ARMC6 Armadillo repeat containing 6 in Macaca fascicularis

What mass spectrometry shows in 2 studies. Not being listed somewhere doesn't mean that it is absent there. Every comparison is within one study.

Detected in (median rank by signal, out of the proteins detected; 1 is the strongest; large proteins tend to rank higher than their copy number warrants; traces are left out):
cerebral cortex — rank 2300 of 5300 (1 study)
spinal cord — rank 2300 of 5200 (1 study)

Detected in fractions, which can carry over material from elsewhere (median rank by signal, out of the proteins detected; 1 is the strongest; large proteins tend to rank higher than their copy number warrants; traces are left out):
cerebral cortex, synaptosomes — rank 2100 of 7900 (1 study)